PP_1762 (TenA family transcriptional regulator), Pseudomonas putida

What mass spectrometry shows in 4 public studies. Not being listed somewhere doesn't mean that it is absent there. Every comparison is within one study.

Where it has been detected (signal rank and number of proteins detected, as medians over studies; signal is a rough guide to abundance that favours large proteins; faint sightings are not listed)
• cultured cells — no. 1200 of 2300 (2 studies, 1200 to 1300)

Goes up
• evolved strain LSM1 vs parental strain JE3692, both in high sugar mixture medium [cells of engineered Pseudomonas putida KT2440 strains]: quantified only in Evolved sugar mix (n=4)

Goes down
• L-malate added to D-alanine vs D-alanine alone [engineered Pseudomonas putida KT2440 strain grown in M9 minimal medium]: 11× (n=3)
• 24 h vs 8 h in deepwell plates [Pseudomonas putida KT2440 engineered strain 2595]: quantified only in deepwell 8 h (n=3)